**Cytosine (entries 1 to 206 of 412)**

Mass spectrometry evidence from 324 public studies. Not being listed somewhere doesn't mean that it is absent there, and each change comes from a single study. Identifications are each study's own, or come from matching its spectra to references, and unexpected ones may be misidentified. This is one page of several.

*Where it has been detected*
blood plasma (Homo sapiens): 19 studies
liver (Mus musculus): 19 studies
blood plasma (Mus musculus): 15 studies
blood serum (Mus musculus): 14 studies
blood serum (Homo sapiens): 13 studies
cecal contents (Mus musculus): 10 studies
feces (Homo sapiens): 9 studies
feces (Mus musculus): 9 studies
urine (Homo sapiens): 8 studies
heart (Mus musculus): 7 studies
K562 cells (Homo sapiens): 6 studies
bone marrow-derived macrophages (Mus musculus): 6 studies
cultured cells (Escherichia coli): 5 studies
kidney (Mus musculus): 5 studies
cerebrospinal fluid (Mus musculus): 5 studies
feces (microbial community with Homo sapiens): 5 studies
left ventricle (Homo sapiens): 4 studies
hippocampus (Mus musculus): 4 studies
liver (Homo sapiens): 3 studies
blood (Homo sapiens): 3 studies
brain (Mus musculus): 3 studies
cecum (Mus musculus): 3 studies
blood plasma (Rattus norvegicus): 3 studies
liver (Rattus norvegicus): 3 studies
feces (microbial community with Mus musculus): 3 studies
larva (Danio rerio): 2 studies
cultured cells (Fusobacterium nucleatum): 2 studies
breast milk (Homo sapiens): 2 studies
right ventricle (Homo sapiens): 2 studies
HEK293T cells (Homo sapiens): 2 studies
quadriceps muscle (Mus musculus): 2 studies
small intestine contents (Mus musculus): 2 studies
urine (Mus musculus): 2 studies
spleen (Mus musculus): 2 studies
cerebral cortex (Mus musculus): 2 studies
colon contents (Mus musculus): 2 studies
frontal cortex (Mus musculus): 2 studies
cortex (Mus musculus): 2 studies
blood serum (Rattus norvegicus): 2 studies
hippocampus (Rattus norvegicus): 2 studies
right ventricle (Rattus norvegicus): 2 studies
cultured cells (Saccharomyces cerevisiae): 2 studies
cultured cells (Salmonella enterica): 2 studies
cultured cells (Acinetobacter johnsonii): 1 study
cultured cells (Acinetobacter radioresistens): 1 study
eggs (Aedes albopictus): 1 study
plant tissue (Albizia julibrissin): 1 study
edible part (Allium sativum): 1 study
whole animal (Aphaenogaster picea): 1 study
cultured cells (Aspergillus section Flavi): 1 study
edible part (Beta vulgaris): 1 study
plant tissue (Bletilla striata): 1 study
skeletal muscle (Bos taurus): 1 study
blood plasma (Bos taurus): 1 study
uterine fluid (Bos taurus): 1 study
L1 larva (Caenorhabditis elegans): 1 study
cultured cells (Candida albicans): 1 study
duodenum (Canis lupus familiaris): 1 study
ileum (Canis lupus familiaris): 1 study
MDCK cells (Canis lupus familiaris): 1 study
blood plasma (Capra hircus): 1 study
milk (Capra hircus): 1 study
protonema (Ceratodon purpureus): 1 study
hemolymph (Cherax tenuimanus): 1 study
edible part (Cicer arietinum): 1 study
root (Cynodon transvaalensis with Belonolaimus longicaudatus): 1 study
edible part (Daucus carota): 1 study
larva (Drosophila melanogaster): 1 study
head (Drosophila melanogaster): 1 study
cultured cells (Eggerthella lenta): 1 study
fruit (Eriobotrya japonica): 1 study
feces (Felis catus): 1 study
plant tissue (Ginkgo biloba): 1 study
edible part (Glycine max): 1 study
cultured cells (Haemophilus influenzae): 1 study
latex (Hevea brasiliensis): 1 study
tibia (Homo sapiens): 1 study
A549 cells (Homo sapiens): 1 study
pancreas (Homo sapiens): 1 study
MDA-MB-468 cells (Homo sapiens): 1 study
glioblastoma stem cells (Homo sapiens): 1 study
AML cell lines (Homo sapiens): 1 study
melanoma cells (Homo sapiens): 1 study
pluripotent stem cells (Homo sapiens): 1 study
prostate (Homo sapiens): 1 study
HT-29 cells (Homo sapiens): 1 study
blood serum (Homo sapiens with Plasmodium falciparum): 1 study
feces (Homo sapiens with microbial community): 1 study
fibroblasts (Homo sapiens): 1 study
MCF7 cells (Homo sapiens): 1 study
NCI/ADR-RES cells (Homo sapiens): 1 study
cerebrospinal fluid (Homo sapiens): 1 study
jejunum lumen (Homo sapiens): 1 study
blood platelets (Homo sapiens): 1 study
induced neurons (Homo sapiens): 1 study
HK-2 cells (Homo sapiens): 1 study
786-O cells (Homo sapiens): 1 study
786-M1A cells (Homo sapiens): 1 study
786-M2A cells (Homo sapiens): 1 study
saliva (Homo sapiens): 1 study
thyroid (Homo sapiens): 1 study
fallopian tube epithelial cells (Homo sapiens): 1 study
ovarian cancer cells (Homo sapiens): 1 study
BIN-67 cells (Homo sapiens): 1 study
A375 cells (Homo sapiens): 1 study
amniotic fluid (Homo sapiens): 1 study
ICC21 cells (Homo sapiens): 1 study
multiple myeloma cells (Homo sapiens): 1 study
peripheral blood mononuclear cells (Homo sapiens): 1 study
esophagus (Homo sapiens): 1 study
rectal tumor (Homo sapiens): 1 study
xenograft tumor (Homo sapiens with Mus musculus): 1 study
CD8 CAR-T cells (Homo sapiens): 1 study
primary tumor (Homo sapiens): 1 study
metastatic tumor (Homo sapiens): 1 study
glioblastoma cells (Homo sapiens): 1 study
skin-derived cells (Homo sapiens): 1 study
MDA-MB-453 cells (Homo sapiens): 1 study
HT-1080 cells (Homo sapiens): 1 study
lung tumor (Homo sapiens): 1 study
MIA PaCa-2 cells (Homo sapiens): 1 study
vitreous humor (Homo sapiens): 1 study
SEM cells (Homo sapiens): 1 study
IMR-90 cells (Homo sapiens): 1 study
H1299 cells (Homo sapiens): 1 study
A-498 cells (Homo sapiens): 1 study
UMRC-2 cells (Homo sapiens): 1 study
UMRC-6 cells (Homo sapiens): 1 study
right atrium (Homo sapiens): 1 study
HEK293 cells (Homo sapiens): 1 study
cerebral cortex (Homo sapiens): 1 study
lymphoblastoid cell lines (Homo sapiens): 1 study
iPSC-derived forebrain neurons (Homo sapiens): 1 study
iPSC-derived forebrain excitatory neurons (Homo sapiens): 1 study
MDA-MB-231 cells (Homo sapiens): 1 study
PC-3 cells (Homo sapiens): 1 study
glioma stem cells (Homo sapiens): 1 study
fruit (Malus domestica): 1 study
edible part (Malus domestica): 1 study
cecal contents (Mesocricetus auratus): 1 study
blood plasma (Mirounga angustirostris): 1 study
duodenum content (Mus musculus): 1 study
bone marrow (Mus musculus): 1 study
feces (Mus musculus with Bacteroides acidifaciens): 1 study
feces (Mus musculus with Clostridia): 1 study
feces (Mus musculus with Escherichia coli): 1 study
glioblastoma neurospheres (Mus musculus): 1 study
hypothalamus (Mus musculus): 1 study
nucleus accumbens (Mus musculus): 1 study
cecal contents (Mus musculus with Clostridioides difficile): 1 study
cecal contents (Mus musculus with Clostridium sporogenes): 1 study
feces (Mus musculus with Clostridium sporogenes): 1 study
skeletal muscle (Mus musculus): 1 study
soft tissue sarcoma (Mus musculus): 1 study
cecal contents (Mus musculus with Anaerostipes sp.): 1 study
cecal contents (Mus musculus with Citrobacter portucalensis): 1 study
feces (Mus musculus with Anaerostipes sp.): 1 study
feces (Mus musculus with Citrobacter portucalensis): 1 study
blood serum (Mus musculus with Anaerostipes sp.): 1 study
blood serum (Mus musculus with Citrobacter portucalensis): 1 study
urine (Mus musculus with Bacteroides thetaiotaomicron with Collinsella aerofaciens with Eubacterium rectale with Parabacteroides distasonis with Edwardsiella tarda): 1 study
urine (Mus musculus with Bacteroides thetaiotaomicron with Collinsella aerofaciens with Eubacterium rectale with Parabacteroides distasonis with Edwardsiella tarda with Clostridium sporogenes): 1 study
urine (Mus musculus with Bacteroides thetaiotaomicron): 1 study
urine (Mus musculus with Clostridium sporogenes): 1 study
urine (Mus musculus with Anaerostipes sp.): 1 study
urine (Mus musculus with Citrobacter portucalensis): 1 study
cecal contents (Mus musculus with Bacteroides thetaiotaomicron with Collinsella aerofaciens with Eubacterium rectale with Parabacteroides distasonis with Edwardsiella tarda with Clostridium sporogenes): 1 study
blood serum (Mus musculus with Bacteroides thetaiotaomicron with Collinsella aerofaciens with Eubacterium rectale with Parabacteroides distasonis with Edwardsiella tarda): 1 study
blood serum (Mus musculus with Bacteroides thetaiotaomicron with Collinsella aerofaciens with Eubacterium rectale with Parabacteroides distasonis with Edwardsiella tarda with Clostridium sporogenes): 1 study
blood plasma (Mus musculus with Plasmodium chabaudi): 1 study
heart ventricle (Mus musculus): 1 study
macrophages (Mus musculus with Homo sapiens): 1 study
peritoneal macrophages (Mus musculus with Homo sapiens): 1 study
peritoneal macrophages (Mus musculus): 1 study
red blood cells (Mus musculus): 1 study
duodenum (Mus musculus): 1 study
colon (Mus musculus): 1 study
lung (Mus musculus): 1 study
skeletal muscle (tibialis anterior) (Mus musculus): 1 study
skeletal muscle (upper arm) (Mus musculus): 1 study
4T1 cells (Mus musculus): 1 study
cecum (Mus musculus with Escherichia coli): 1 study
hematopoietic stem and progenitor cells (Mus musculus): 1 study
cecum (Mus musculus with microbial community): 1 study
intestinal epithelial cells (Mus musculus): 1 study
Fh1fl/fl cells (Mus musculus): 1 study
Fh1-/- cells (Mus musculus): 1 study
kidney epithelial cells (Mus musculus): 1 study
spleen B cells (Mus musculus): 1 study
hypothalamus neurons (Mus musculus): 1 study
CD8+ T cells (Mus musculus): 1 study
tumor-associated myeloid cells (Mus musculus): 1 study
cecal contents (Mus musculus with Eggerthella lenta): 1 study
large intestine contents (Mus musculus): 1 study
large intestine contents (Mus musculus with Eggerthella lenta): 1 study
small intestine contents (Mus musculus with Eggerthella lenta): 1 study
dorsal root ganglion (Mus musculus): 1 study
cultured kidney cells (Mus musculus): 1 study
MEL cells (Mus musculus): 1 study
small intestine (Mus musculus): 1 study
embryonic liver (Mus musculus): 1 study
embryonic cerebrospinal fluid (Mus musculus): 1 study
colon mucosa (Mus musculus): 1 study
CAR-T cells (Mus musculus): 1 study
CD8 CAR-T cells (Mus musculus): 1 study
microglia (Mus musculus): 1 study